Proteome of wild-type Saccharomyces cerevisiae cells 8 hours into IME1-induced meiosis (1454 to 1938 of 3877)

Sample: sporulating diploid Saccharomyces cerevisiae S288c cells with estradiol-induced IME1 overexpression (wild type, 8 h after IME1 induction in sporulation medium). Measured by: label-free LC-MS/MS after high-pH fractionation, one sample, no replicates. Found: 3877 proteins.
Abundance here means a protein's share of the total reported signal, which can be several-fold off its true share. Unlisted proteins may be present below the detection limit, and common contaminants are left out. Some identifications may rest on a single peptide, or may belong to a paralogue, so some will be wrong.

  LSM12 – Protein LSM12  45 ppm
  CIS3 – Cell wall mannoprotein CIS3  45 ppm
  PTM1 – Membrane protein PTM1  45 ppm
  FAA2 – Long-chain-fatty-acid--CoA ligase 2  45 ppm
  NUP133 – Nucleoporin NUP133  45 ppm
  GPX2 – Glutathione peroxidase-like peroxiredoxin 2  45 ppm
  ETT1 – Enhancer of translation termination 1  45 ppm
  SWI3 – SWI/SNF complex subunit SWI3  44 ppm
  KAP104 – Importin subunit beta-2  44 ppm
  RPB7 – DNA-directed RNA polymerase II subunit RPB7  44 ppm
  URB1 – Nucleolar pre-ribosomal-associated protein 1  44 ppm
  ROT2 – Glucosidase 2 subunit alpha  44 ppm
  SEC20 – Protein transport protein SEC20  44 ppm
  MRPL4 – Large ribosomal subunit protein uL29m  44 ppm
  MPD1 – Protein disulfide-isomerase MPD1  44 ppm
  RFC2 – Replication factor C subunit 2  44 ppm
  UFD4 – Ubiquitin fusion degradation protein 4  44 ppm
  CDC28 – Cyclin-dependent kinase 1  44 ppm
  SSO2 – Protein SSO2  43 ppm
  NFU1 – NifU-like protein, mitochondrial  43 ppm
  CEG1 – mRNA-capping enzyme subunit alpha  43 ppm
  HEM14 – Protoporphyrinogen oxidase  43 ppm
  DUG2 – Probable di- and tripeptidase DUG2  43 ppm
  RAD23 – UV excision repair protein RAD23  43 ppm
  KEL1 – Kelch repeat-containing protein 1  43 ppm
  MDL2 – ATP-dependent permease MDL2, mitochondrial  43 ppm
  SPS19 – Peroxisomal 2,4-dienoyl-CoA reductase SPS19 [(3E)-enoyl-CoA-producing]  43 ppm
  YJR085C – TMEM14 protein homolog YJR085C  43 ppm
  PST1 – Cell wall mannoprotein PST1  43 ppm
  MNN11 – Probable alpha-1,6-mannosyltransferase MNN11  43 ppm
  HOP1 – Meiosis-specific protein HOP1  43 ppm
  ELO3 – Fatty acid elongase 3  43 ppm
  PEX11 – Peroxisomal membrane protein PMP27  43 ppm
  ERV29 – ER-derived vesicles protein ERV29  42 ppm
  ADH5 – Alcohol dehydrogenase 5  42 ppm
  YCK3 – Casein kinase I homolog 3  42 ppm
  NUP60 – Nucleoporin NUP60  42 ppm
  CAB3 – Coenzyme A biosynthesis protein 3  42 ppm
  ACP1 – Acyl carrier protein, mitochondrial  42 ppm
  HDA1 – Histone deacetylase HDA1  42 ppm
  SIZ1 – E3 SUMO-protein ligase SIZ1  42 ppm
  RPC82 – DNA-directed RNA polymerase III subunit RPC3  42 ppm
  MCM4 – DNA replication licensing factor MCM4  42 ppm
  ARH1 – Probable NADPH:adrenodoxin oxidoreductase, mitochondrial  42 ppm
  SWP1 – Dolichyl-diphosphooligosaccharide--protein glycosyltransferase subunit SWP1  42 ppm
  SEH1 – Nucleoporin SEH1  41 ppm
  VAN1 – Mannan polymerase I complex VAN1 subunit  41 ppm
  IMG1 – Large ribosomal subunit protein bL19m  41 ppm
  GPI16 – GPI transamidase component GPI16  41 ppm
  REP1 – Partitioning protein REP1  41 ppm
  ENT5 – Epsin-5  41 ppm
  BFR2 – Protein BFR2  41 ppm
  ATP19 – ATP synthase subunit K, mitochondrial  41 ppm
  SPO13 – Meiosis-specific protein SPO13  41 ppm
  PHO89 – Phosphate permease PHO89  41 ppm
  TOM71 – Protein TOM71  41 ppm
  OTU1 – Ubiquitin thioesterase OTU1  41 ppm
  SCD6 – Protein SCD6  40 ppm
  NCS6 – Cytoplasmic tRNA 2-thiolation protein 1  40 ppm
  ECM5 – Protein ECM5  40 ppm
  THO1 – Protein THO1  40 ppm
  MDM10 – Mitochondrial distribution and morphology protein 10  40 ppm
  NST1 – Stress response protein NST1  40 ppm
  SPA2 – Protein SPA2  40 ppm
  ERG4 – Delta(24(24(1)))-sterol reductase ERG4  40 ppm
  SSF1 – Ribosome biogenesis protein SSF1  40 ppm
  MOT1 – TATA-binding protein-associated factor MOT1  40 ppm
  NNT1 – Protein N-terminal and lysine N-methyltransferase EFM7  40 ppm
  GSH1 – Glutamate--cysteine ligase  40 ppm
  CKA1 – Casein kinase II subunit alpha  40 ppm
  ALG1 – Chitobiosyldiphosphodolichol beta-mannosyltransferase  40 ppm
  YAR1 – Ankyrin repeat-containing protein YAR1  40 ppm
  YPL113C – Putative 2-hydroxyacid dehydrogenase YPL113C  40 ppm
  BUD32 – EKC/KEOPS complex subunit BUD32  40 ppm
  ATG3 – Autophagy-related protein 3  39 ppm
  YDR061W – Uncharacterized ABC transporter ATP-binding protein YDR061W  39 ppm
  ARP8 – Actin-like protein ARP8  39 ppm
  HAT1 – Histone acetyltransferase type B catalytic subunit  39 ppm
  PPH21 – Serine/threonine-protein phosphatase PP2A-1 catalytic subunit  39 ppm
  UBC9 – SUMO-conjugating enzyme UBC9  39 ppm
  RCN2 – Regulator of calcineurin 2  39 ppm
  VPS74 – Vacuolar protein sorting-associated protein 74  39 ppm
  NGL3 – Probable RNA exonuclease NGL3  39 ppm
  NPY1 – NAD-capped RNA hydrolase NPY1  39 ppm
  DOA1 – Protein DOA1  39 ppm
  OCT1 – Mitochondrial intermediate peptidase  39 ppm
  TAE1 – Alpha N-terminal protein methyltransferase 1  39 ppm
  NSA1 – Ribosome biogenesis protein NSA1  39 ppm
  YNL195C – Uncharacterized protein YNL195C  39 ppm
  TFC4 – Transcription factor tau 131 kDa subunit  39 ppm
  DBP10 – ATP-dependent RNA helicase DBP10  39 ppm
  TES1 – Peroxisomal acyl-coenzyme A thioester hydrolase 1  39 ppm
  HEM3 – Porphobilinogen deaminase  39 ppm
  GRH1 – GRASP65 homolog protein 1  38 ppm
  MRPS9 – Small ribosomal subunit protein uS9m  38 ppm
  HEL2 – E3 ubiquitin-protein ligase HEL2  38 ppm
  UTP21 – U3 small nucleolar RNA-associated protein 21  38 ppm
  RNH70 – RNA exonuclease 1  38 ppm
  HEM13 – Oxygen-dependent coproporphyrinogen-III oxidase  38 ppm
  CNB1 – Calcineurin subunit B  38 ppm
  ELP2 – Elongator complex protein 2  38 ppm
  APM3 – AP-3 complex subunit mu  38 ppm
  SAF1 – SCF-associated factor 1  38 ppm
  UBA2 – Ubiquitin-activating enzyme E1-like  38 ppm
  ALG2 – Alpha-1,3/1,6-mannosyltransferase ALG2  38 ppm
  PRS4 – Ribose-phosphate pyrophosphokinase 4  38 ppm
  MHR1 – Large ribosomal subunit protein mL67  38 ppm
  IRA1 – Inhibitory regulator protein IRA1  38 ppm
  ECM38 – Glutathione hydrolase proenzyme  38 ppm
  TRL1 – tRNA ligase  38 ppm
  YPT31 – GTP-binding protein YPT31/YPT8  38 ppm
  PEP8 – Carboxypeptidase Y-deficient protein 8  38 ppm
  PDR5 – Pleiotropic ABC efflux transporter of multiple drugs  37 ppm
  SPG4 – Stationary phase protein 4  37 ppm
  UBR1 – E3 ubiquitin-protein ligase UBR1  37 ppm
  RNA14 – mRNA 3'-end-processing protein RNA14  37 ppm
  MOT2 – General negative regulator of transcription subunit 4  37 ppm
  RED1 – Protein RED1  37 ppm
  SOV1 – Protein SOV1, mitochondrial  37 ppm
  RPO26 – DNA-directed RNA polymerases I, II, and III subunit RPABC2  37 ppm
  GBP2 – Serine/arginine (SR)-type shuttling mRNA binding protein GBP2  37 ppm
  ARL1 – ADP-ribosylation factor-like protein 1  37 ppm
  TOM7 – Mitochondrial import receptor subunit TOM7  37 ppm
  YCK1 – Casein kinase I homolog 1  37 ppm
  MRS4 – Mitochondrial RNA-splicing protein MRS4  37 ppm
  PSG1 – PMA1 stabilization in the Golgi protein 1  37 ppm
  OCH1 – Initiation-specific alpha-1,6-mannosyltransferase  37 ppm
  PWP2 – Periodic tryptophan protein 2  37 ppm
  RRP40 – Exosome complex component RRP40  37 ppm
  YPT52 – GTP-binding protein YPT52  37 ppm
  VPS15 – Serine/threonine-protein kinase VPS15  37 ppm
  GOS1 – Golgi SNAP receptor complex member 1  37 ppm
  SEC10 – Exocyst complex component SEC10  37 ppm
  MRPL15 – Large ribosomal subunit protein mL57  37 ppm
  MGR1 – Mitochondrial inner membrane i-AAA protease supercomplex subunit MGR1  37 ppm
  TMA64 – Translation machinery-associated protein 64  37 ppm
  CMP2 – Serine/threonine-protein phosphatase 2B catalytic subunit A2  37 ppm
  SNF7 – Vacuolar-sorting protein SNF7  37 ppm
  SPT8 – SAGA complex subunit SPT8  36 ppm
  YLH47 – LETM1 domain-containing protein YLH47, mitochondrial  36 ppm
  RPS28A – Small ribosomal subunit protein eS28A  36 ppm
  MRPL22 – Large ribosomal subunit protein uL22m  36 ppm
  POS5 – NADH kinase POS5, mitochondrial  36 ppm
  SPT15 – TATA-box-binding protein  36 ppm
  LEC1 – PX domain-containing protein LEC1  36 ppm
  GLE2 – mRNA export factor GLE2  36 ppm
  UFD1 – Ubiquitin fusion degradation protein 1  36 ppm
  POL3 – DNA polymerase delta catalytic subunit  36 ppm
  HER1 – HMG2-induced ER-remodeling protein 1  36 ppm
  YPR063C – Uncharacterized protein YPR063C  36 ppm
  KIN4 – Serine/threonine-protein kinase KIN4  36 ppm
  MET12 – Methylenetetrahydrofolate reductase 1  36 ppm
  DBP9 – ATP-dependent RNA helicase DBP9  36 ppm
  VHS3 – Phosphopantothenoylcysteine decarboxylase subunit VHS3  36 ppm
  PDR10 – ATP-dependent permease PDR10  35 ppm
  JSN1 – Protein JSN1  35 ppm
  RSC4 – Chromatin structure-remodeling complex subunit RSC4  35 ppm
  CKB2 – Casein kinase II subunit beta'  35 ppm
  SEC65 – Signal recognition particle subunit SEC65  35 ppm
  PDC6 – Pyruvate decarboxylase isozyme 3  35 ppm
  TDA3 – Putative oxidoreductase TDA3  35 ppm
  GLY1 – Low specificity L-threonine aldolase  35 ppm
  COQ8 – Atypical kinase COQ8, mitochondrial  35 ppm
  POL12 – DNA polymerase alpha subunit B  35 ppm
  SLF1 – Protein SLF1  35 ppm
  YPL109C – ABC1 family protein YPL109C, mitochondrial  35 ppm
  ANT1 – Peroxisomal adenine nucleotide transporter 1  35 ppm
  RSM19 – Small ribosomal subunit protein uS19m  34 ppm
  FSH3 – Family of serine hydrolases 3  34 ppm
  RUP1 – UBA domain-containing protein RUP1  34 ppm
  URM1 – Ubiquitin-related modifier 1  34 ppm
  SGN1 – RNA-binding protein SGN1  34 ppm
  TIM10 – Mitochondrial import inner membrane translocase subunit TIM10  34 ppm
  TCD2 – tRNA threonylcarbamoyladenosine dehydratase 2  34 ppm
  DDR48 – Stress protein DDR48  34 ppm
  DOT5 – Peroxiredoxin DOT5  34 ppm
  FAP7 – Adenylate kinase isoenzyme 6 homolog FAP7  34 ppm
  ECM31 – 3-methyl-2-oxobutanoate hydroxymethyltransferase  34 ppm
  SUA5 – Threonylcarbamoyl-AMP synthase  34 ppm
  RKM4 – Ribosomal lysine N-methyltransferase 4  34 ppm
  SLM1 – Phosphatidylinositol 4,5-bisphosphate-binding protein SLM1  34 ppm
  NMA1 – Nicotinamide/nicotinic acid mononucleotide adenylyltransferase 1  34 ppm
  COX1 – Cytochrome c oxidase subunit 1  34 ppm
  PEX14 – Peroxisomal membrane protein PEX14  34 ppm
  BNA6 – Nicotinate-nucleotide pyrophosphorylase [carboxylating]  34 ppm
  FOL1 – Folic acid synthesis protein FOL1  34 ppm
  SEC72 – Translocation protein SEC72  34 ppm
  MCM5 – Minichromosome maintenance protein 5  34 ppm
  DCP1 – mRNA-decapping enzyme subunit 1  34 ppm
  EMW1 – Essential for maintenance of the cell wall protein 1  34 ppm
  ABF1 – ARS-binding factor 1  34 ppm
  PAR32 – Protein PAR32  34 ppm
  AVT1 – Vacuolar amino acid transporter 1  34 ppm
  YOL075C – Uncharacterized ABC transporter ATP-binding protein/permease YOL075C  34 ppm
  INO80 – Chromatin-remodeling ATPase INO80  34 ppm
  CDC36 – General negative regulator of transcription subunit 2  34 ppm
  TED1 – Protein TED1  33 ppm
  BLM10 – Proteasome activator BLM10  33 ppm
  KEL3 – Kelch repeat-containing protein 3  33 ppm
  MRPL3 – Large ribosomal subunit protein mL44  33 ppm
  MCD4 – GPI ethanolamine phosphate transferase 1  33 ppm
  CDC1 – Cell division control protein 1  33 ppm
  PEX25 – Peroxisomal membrane protein PEX25  33 ppm
  POT1 – 3-ketoacyl-CoA thiolase, peroxisomal  33 ppm
  ADE8 – Phosphoribosylglycinamide formyltransferase  33 ppm
  MRP49 – Large ribosomal subunit protein mL61  33 ppm
  RPL29 – Large ribosomal subunit protein eL29  33 ppm
  ASF1 – Histone chaperone ASF1  33 ppm
  REB1 – DNA-binding protein REB1  33 ppm
  BZZ1 – Protein BZZ1  33 ppm
  GCD10 – tRNA (adenine(58)-N(1))-methyltransferase non-catalytic subunit TRM6  33 ppm
  PMR1 – Calcium-transporting ATPase 1  33 ppm
  ANP1 – Mannan polymerase II complex ANP1 subunit  33 ppm
  JIP5 – WD repeat-containing protein JIP5  33 ppm
  MIC10 – MICOS complex subunit MIC10  33 ppm
  NOC2 – Nucleolar complex protein 2  33 ppm
  LAM6 – Membrane-anchored lipid-binding protein LAM6  33 ppm
  FDC1 – Ferulic acid decarboxylase 1  33 ppm
  WWM1 – WW domain-containing protein WWM1  33 ppm
  RAD5 – DNA repair protein RAD5  33 ppm
  ARP5 – Actin-related protein 5  33 ppm
  REC8 – Meiotic recombination protein REC8  32 ppm
  RPH1 – DNA damage-responsive transcriptional repressor RPH1  32 ppm
  YJL070C – Inactive deaminase YJL070C  32 ppm
  SMM1 – tRNA-dihydrouridine(20) synthase [NAD(P)+]  32 ppm
  FAB1 – 1-phosphatidylinositol 3-phosphate 5-kinase FAB1  32 ppm
  RKR1 – E3 ubiquitin-protein ligase listerin  32 ppm
  NUP100 – Nucleoporin NUP100/NSP100  32 ppm
  SMD2 – Small nuclear ribonucleoprotein Sm D2  32 ppm
  HIF1 – HAT1-interacting factor 1  32 ppm
  SEC8 – Exocyst complex component SEC8  32 ppm
  CAB4 – Phosphopantetheine adenylyltransferase  32 ppm
  DUS3 – tRNA-dihydrouridine(47) synthase [NAD(P)(+)]  32 ppm
  SGT1 – Protein SGT1  32 ppm
  YPT32 – GTP-binding protein YPT32/YPT11  32 ppm
  MEC1 – Serine/threonine-protein kinase MEC1  32 ppm
  TAF6 – SAGA complex/transcription factor TFIID complex subunit TAF6  32 ppm
  TBF1 – Protein TBF1  32 ppm
  KTI12 – Protein KTI12  32 ppm
  KAP122 – Importin beta-like protein KAP122  32 ppm
  MHP1 – MAP-homologous protein 1  32 ppm
  YLR225C – Uncharacterized SVF1-like protein YLR225C  32 ppm
  NGR1 – Negative growth regulatory protein NGR1  32 ppm
  EMP24 – Endosomal protein P24B  32 ppm
  SER2 – Phosphoserine phosphatase  32 ppm
  SIS2 – Phosphopantothenoylcysteine decarboxylase subunit SIS2  31 ppm
  PTA1 – Pre-tRNA-processing protein PTA1  31 ppm
  TPK1 – cAMP-dependent protein kinase type 1  31 ppm
  ARD1 – N-terminal acetyltransferase A complex catalytic subunit ARD1  31 ppm
  PAM16 – Mitochondrial import inner membrane translocase subunit TIM16  31 ppm
  TIM17 – Mitochondrial import inner membrane translocase subunit TIM17  31 ppm
  PGA3 – Plasma membrane-associated coenzyme Q6 reductase PGA3  31 ppm
  SIL1 – Nucleotide exchange factor SIL1  31 ppm
  MVP1 – Sorting nexin MVP1  31 ppm
  TYR1 – Prephenate dehydrogenase [NADP(+)]  31 ppm
  BDF1 – Bromodomain-containing factor 1  31 ppm
  CDC50 – Phospholipid-transporting ATPase accessory subunit CDC50  31 ppm
  FMP10 – Uncharacterized mitochondrial membrane protein FMP10  31 ppm
  NSA2 – Ribosome biogenesis protein NSA2  31 ppm
  KNS1 – Dual specificity protein kinase KNS1  31 ppm
  MOT3 – Transcriptional activator/repressor MOT3  31 ppm
  MLH1 – DNA mismatch repair protein MLH1  31 ppm
  SUA7 – Transcription initiation factor IIB  31 ppm
  NOP14 – Nucleolar complex protein 14  31 ppm
  ARA2 – D-arabinose 1-dehydrogenase  31 ppm
  MRPS8 – Small ribosomal subunit protein uS8m  31 ppm
  YDR391C – Uncharacterized protein YDR391C  31 ppm
  HIR2 – Protein HIR2  31 ppm
  BMS1 – Ribosome biogenesis protein BMS1  30 ppm
  PMT4 – Dolichyl-phosphate-mannose--protein mannosyltransferase 4  30 ppm
  RRP46 – Exosome complex component RRP46  30 ppm
  PAP1 – Poly(A) polymerase  30 ppm
  CSR1 – Phosphatidylinositol transfer protein CSR1  30 ppm
  DCK1 – DOCK-like protein 1  30 ppm
  RPS10B – Small ribosomal subunit protein eS10B  30 ppm
  CHO2 – Phosphatidylethanolamine N-methyltransferase  30 ppm
  ESF1 – Pre-rRNA-processing protein ESF1  30 ppm
  HMG2 – 3-hydroxy-3-methylglutaryl-coenzyme A reductase 2  30 ppm
  TPO3 – Polyamine transporter 3  30 ppm
  PUF3 – mRNA-binding protein PUF3  30 ppm
  MRPL8 – Large ribosomal subunit protein bL17m  30 ppm
  HOS3 – Histone deacetylase HOS3  30 ppm
  FAR8 – Factor arrest protein 8  30 ppm
  UBC8 – Ubiquitin-conjugating enzyme E2-24 kDa  30 ppm
  PTI1 – Protein PTI1  30 ppm
  FMP46 – Putative redox protein FMP46, mitochondrial  30 ppm
  CHA1 – Catabolic L-serine/threonine dehydratase  29 ppm
  MIC19 – MICOS complex subunit MIC19  29 ppm
  YJR149W – Putative nitronate monooxygenase  29 ppm
  LSB1 – LAS seventeen-binding protein 1  29 ppm
  CGI121 – EKC/KEOPS complex subunit CGI121  29 ppm
  MRPL25 – Large ribosomal subunit protein mL59  29 ppm
  MRP20 – Large ribosomal subunit protein uL23m  29 ppm
  CNA1 – Serine/threonine-protein phosphatase 2B catalytic subunit A1  29 ppm
  SNQ2 – Protein SNQ2  29 ppm
  ITC1 – Imitation switch two complex protein 1  29 ppm
  UTP13 – U3 small nucleolar RNA-associated protein 13  29 ppm
  YKE2 – Prefoldin subunit 6  29 ppm
  MCM2 – DNA replication licensing factor MCM2  29 ppm
  RRP4 – Exosome complex component RRP4  29 ppm
  CDC24 – Cell division control protein 24  29 ppm
  KIN1 – Serine/threonine protein kinase KIN1  29 ppm
  CSS1 – Secreted protein CSS1  29 ppm
  HRK1 – Serine/threonine-protein kinase HRK1  29 ppm
  POM33 – Pore membrane protein of 33 kDa  29 ppm
  OST3 – Dolichyl-diphosphooligosaccharide--protein glycosyltransferase subunit 3  29 ppm
  RGC1 – Regulator of the glycerol channel 1  29 ppm
  NVJ2 – Nucleus-vacuole junction protein 2  29 ppm
  TMA46 – Translation machinery-associated protein 46  28 ppm
  NUP188 – Nucleoporin NUP188  28 ppm
  PUS7 – Multisubstrate pseudouridine synthase 7  28 ppm
  IMP2' – Sugar utilization regulatory protein IMP2  28 ppm
  SIT4 – Serine/threonine-protein phosphatase PP1-1  28 ppm
  FKS1 – 1,3-beta-glucan synthase component FKS1  28 ppm
  RET1 – DNA-directed RNA polymerase III subunit RPC2  28 ppm
  PMT7 – Probable dolichyl-phosphate-mannose--protein mannosyltransferase 7  28 ppm
  DAP2 – Dipeptidyl aminopeptidase B  28 ppm
  MSC3 – Meiotic sister-chromatid recombination protein 3  28 ppm
  PRP8 – Pre-mRNA-splicing factor 8  28 ppm
  FCP1 – RNA polymerase II subunit A C-terminal domain phosphatase  28 ppm
  FOL3 – Dihydrofolate synthetase  28 ppm
  CAT8 – Regulatory protein CAT8  28 ppm
  UBX5 – UBX domain-containing protein 5  28 ppm
  ERP2 – Protein ERP2  28 ppm
  IRC15 – Increased recombination centers protein 15  28 ppm
  STT3 – Dolichyl-diphosphooligosaccharide--protein glycosyltransferase subunit STT3  28 ppm
  MPT5 – Suppressor protein MPT5  28 ppm
  RHO4 – GTP-binding protein RHO4  28 ppm
  DFG5 – Mannan endo-1,6-alpha-mannosidase DFG5  28 ppm
  MBA1 – Inner membrane mitoribosome receptor MBA1, mitochondrial  28 ppm
  SNF2 – Transcription regulatory protein SNF2  28 ppm
  RBS1 – RNA-binding suppressor of PAS kinase protein 1  28 ppm
  RGD1 – RHO GTPase-activating protein RGD1  28 ppm
  TRM7 – tRNA (cytidine(32)/guanosine(34)-2'-O)-methyltransferase  28 ppm
  PAT1 – Deadenylation-dependent mRNA-decapping factor PAT1  28 ppm
  SIP2 – SNF1 protein kinase subunit beta-2  28 ppm
  PAN3 – PAN2-PAN3 deadenylation complex subunit PAN3  28 ppm
  MRP7 – Large ribosomal subunit protein bL27m  28 ppm
  YRF1-7  28 ppm
  CBF1 – Centromere-binding protein 1  27 ppm
  ATP10 – Mitochondrial ATPase complex subunit ATP10  27 ppm
  RPB8 – DNA-directed RNA polymerases I, II, and III subunit RPABC3  27 ppm
  NOP12 – Nucleolar protein 12  27 ppm
  ATG27 – Autophagy-related protein 27  27 ppm
  YNL035C – Uncharacterized WD repeat-containing protein YNL035C  27 ppm
  WHI4 – Protein WHI4  27 ppm
  MDE1 – Methylthioribulose-1-phosphate dehydratase  27 ppm
  MRPS18 – Small ribosomal subunit protein uS11m  27 ppm
  TIF11 – Eukaryotic translation initiation factor 1A  27 ppm
  MRPL6 – Large ribosomal subunit protein uL6m  27 ppm
  IML2 – Inclusion body clearance protein IML2  27 ppm
  TVP18 – Golgi apparatus membrane protein TVP18  27 ppm
  APL5 – AP-3 complex subunit delta  27 ppm
  PAL1 – Protein PAL1  27 ppm
  NUP120 – Nucleoporin NUP120  27 ppm
  YDR262W – FAS1 domain-containing protein YDR262W  27 ppm
  DIP2 – U3 small nucleolar RNA-associated protein 12  26 ppm
  YHR112C – Uncharacterized trans-sulfuration enzyme YHR112C  26 ppm
  YGR127W – Uncharacterized protein YGR127W  26 ppm
  RPC10 – DNA-directed RNA polymerases I, II, and III subunit RPABC4  26 ppm
  MSN5 – Protein MSN5  26 ppm
  GRX7 – Monothiol glutaredoxin-7  26 ppm
  USO1 – Intracellular protein transport protein USO1  26 ppm
  TSR4 – 20S rRNA accumulation protein 4  26 ppm
  DBP6 – ATP-dependent RNA helicase DBP6  26 ppm
  IGD1 – Inhibitor of glycogen debranching 1  26 ppm
  YLR419W – Putative ATP-dependent RNA helicase YLR419W  26 ppm
  RIM2 – Mitochondrial pyrimidine nucleotide transporter RIM2  26 ppm
  SPB1 – 27S pre-rRNA (guanosine(2922)-2'-O)-methyltransferase  26 ppm
  CDC25 – Cell division control protein 25  26 ppm
  MIC26 – MICOS subunit MIC26  26 ppm
  AKR1 – Palmitoyltransferase AKR1  26 ppm
  SOP4 – Protein SOP4  26 ppm
  ZNG1 – Zinc-regulated GTPase metalloprotein activator 1  26 ppm
  YPK2 – Serine/threonine-protein kinase YPK2/YKR2  26 ppm
  NOT5 – General negative regulator of transcription subunit 5  26 ppm
  MRPL13 – Large ribosomal subunit protein mL50  26 ppm
  PCD1 – Peroxisomal coenzyme A diphosphatase 1, peroxisomal  26 ppm
  YJL182C – Putative uncharacterized protein YJL182C  26 ppm
  MGR3 – Mitochondrial inner membrane i-AAA protease supercomplex subunit MGR3  26 ppm
  SCO1 – Protein SCO1, mitochondrial  26 ppm
  CAF16 – CCR4-associated factor 16  26 ppm
  RRP45 – Exosome complex component RRP45  26 ppm
  RIM11 – Serine/threonine-protein kinase RIM11/MSD1  26 ppm
  DJP1 – DnaJ-like protein 1  26 ppm
  LOT6 – NAD(P)H-dependent FMN reductase LOT6  26 ppm
  STE20 – Serine/threonine-protein kinase STE20  26 ppm
  NOT3 – General negative regulator of transcription subunit 3  26 ppm
  RIF1 – Telomere length regulator protein RIF1  25 ppm
  MDM20 – N-terminal acetyltransferase B complex subunit MDM20  25 ppm
  LNP1 – Endoplasmic reticulum junction formation protein lunapark  25 ppm
  PAN6 – Pantoate--beta-alanine ligase  25 ppm
  TPT1 – tRNA 2'-phosphotransferase  25 ppm
  RSC1 – Chromatin structure-remodeling complex subunit RSC1  25 ppm
  TAF5 – SAGA complex/transcription factor TFIID complex subunit TAF5  25 ppm
  CYB5 – Cytochrome b5  25 ppm
  VPS35 – Vacuolar protein sorting-associated protein 35  25 ppm
  PAM1 – Protein PAM1  25 ppm
  MRPL50 – Large ribosomal subunit protein bL9m  25 ppm
  EFM1 – Protein-lysine N-methyltransferase EFM1  25 ppm
  NCE103 – Carbonic anhydrase  25 ppm
  TFB6 – General transcription and DNA repair factor IIH subunit TFB6  25 ppm
  CBP6 – Cytochrome B pre-mRNA-processing protein 6  25 ppm
  SWA2 – Auxilin-like clathrin uncoating factor SWA2  25 ppm
  NUP57 – Nucleoporin NUP57  25 ppm
  RPM2 – Ribonuclease P protein component, mitochondrial  25 ppm
  MRPL17 – Large ribosomal subunit protein mL46  25 ppm
  VMS1 – tRNA endonuclease VMS1  25 ppm
  NUP82 – Nucleoporin NUP82  25 ppm
  WHI3 – Protein WHI3  25 ppm
  VTC1 – Vacuolar transporter chaperone complex subunit 1  25 ppm
  APN1 – Apurinic-apyrimidinic endonuclease 1  25 ppm
  VPS5 – Vacuolar protein sorting-associated protein 5  25 ppm
  DBP8 – ATP-dependent RNA helicase DBP8  25 ppm
  ADD66 – Proteasome assembly chaperone 2  25 ppm
  RSM25 – Small ribosomal subunit protein mS23  25 ppm
  KEX1 – Pheromone-processing carboxypeptidase KEX1  25 ppm
  KRR1 – KRR1 small subunit processome component  25 ppm
  YUH1 – Ubiquitin carboxyl-terminal hydrolase YUH1  25 ppm
  KTR4 – Probable mannosyltransferase KTR4  25 ppm
  APM1 – AP-1 complex subunit mu-1-I  25 ppm
  PUF2 – mRNA-binding protein PUF2  25 ppm
  GNT1 – Glucose N-acetyltransferase 1  25 ppm
  SKI8 – Antiviral protein SKI8  25 ppm
  RTT103 – Regulator of Ty1 transposition protein 103  25 ppm
  KTR1 – Alpha-1,2 mannosyltransferase KTR1  25 ppm
  YKL100C – Probable intramembrane protease YKL100C  25 ppm
  IOC2 – ISWI one complex protein 2  25 ppm
  UTP18 – U3 small nucleolar RNA-associated protein 18  25 ppm
  TOP1 – DNA topoisomerase 1  25 ppm
  MSD1 – Aspartate--tRNA ligase, mitochondrial  25 ppm
  ELP6 – Elongator complex protein 6  25 ppm
  TIM13 – Mitochondrial import inner membrane translocase subunit TIM13  25 ppm
  YGL039W – Putative uncharacterized oxidoreductase YGL039W  25 ppm
  CAB5 – Dephospho-CoA kinase CAB5  24 ppm
  PRI2 – DNA primase large subunit  24 ppm
  TGL5 – Triacylglycerol lipase 5  24 ppm
  IST1 – Vacuolar protein sorting-associated protein IST1  24 ppm
  CMS1 – Protein CMS1  24 ppm
  KAE1 – tRNA N6-adenosine threonylcarbamoyltransferase  24 ppm
  NDC1 – Nucleoporin NDC1  24 ppm
  RPL22B – Large ribosomal subunit protein eL22B  24 ppm
  KTR3 – Probable mannosyltransferase KTR3  24 ppm
  PKC1 – Protein kinase C-like 1  24 ppm
  SKG3 – Protein SKG3  24 ppm
  ENT2 – Epsin-2  24 ppm
  YIP3 – Prenylated Rab acceptor 1  24 ppm
  SMD3 – Small nuclear ribonucleoprotein Sm D3  24 ppm
  PAF1 – RNA polymerase II-associated protein 1  24 ppm
  YJR142W – Uncharacterized protein YJR142W  24 ppm
  PHO13 – 4-nitrophenylphosphatase  24 ppm
  RPS29B – Small ribosomal subunit protein uS14B  24 ppm
  MGR2 – Protein MGR2  24 ppm
  REX2 – Oligoribonuclease, mitochondrial  24 ppm
  YHR045W – Putative uncharacterized protein YHR045W  24 ppm
  BUD6 – Bud site selection protein 6  24 ppm
  RPF2 – Ribosome biogenesis protein RPF2  24 ppm
  MRH4 – ATP-dependent RNA helicase MRH4, mitochondrial  24 ppm
  RSM24 – Small ribosomal subunit protein mS35  24 ppm
  HEM4 – Uroporphyrinogen-III synthase  24 ppm
  YPL247C – WD repeat-containing protein YPL247C  24 ppm
  YMR124W – Uncharacterized protein YMR124W  23 ppm
  SIF2 – SIR4-interacting protein SIF2  23 ppm
  GAS3 – Probable 1,3-beta-glucanosyltransferase GAS3  23 ppm
  TRM44 – tRNA (uracil-O(2)-)-methyltransferase  23 ppm
  SRY1 – L-threo-3-hydroxyaspartate ammonia-lyase  23 ppm
  FSH2 – Family of serine hydrolases 2  23 ppm
  ATG21 – Autophagy-related protein 21  23 ppm
  IRC21 – Increased recombination centers protein 21  23 ppm
  MOD5 – tRNA dimethylallyltransferase  23 ppm
  RPB4 – DNA-directed RNA polymerase II subunit RPB4  23 ppm
  TAF12 – SAGA complex/transcription factor TFIID complex subunit TAF12  23 ppm
  GIR2 – Protein GIR2  23 ppm
  LCB4 – Sphingoid long chain base kinase 4  23 ppm
  ADI1 – Acireductone dioxygenase  23 ppm
  PEP5 – E3 ubiquitin-protein ligase PEP5  23 ppm
  ACL4 – Assembly chaperone of RPL4  23 ppm
  RSC2 – Chromatin structure-remodeling complex subunit RSC2  23 ppm
  SPC3 – Signal peptidase complex subunit 3  23 ppm
  IGO1 – mRNA stability protein IGO1  23 ppm
  HIS6 – 1-(5-phosphoribosyl)-5-[(5-phosphoribosylamino)methylideneamino] imidazole-4-carboxamide isomerase  23 ppm
  CET1 – mRNA-capping enzyme subunit beta  23 ppm
  HSE1 – Class E vacuolar protein-sorting machinery protein HSE1  23 ppm
  MNS1 – Endoplasmic reticulum mannosyl-oligosaccharide 1,2-alpha-mannosidase  23 ppm
  ADP1 – Probable ATP-dependent permease  23 ppm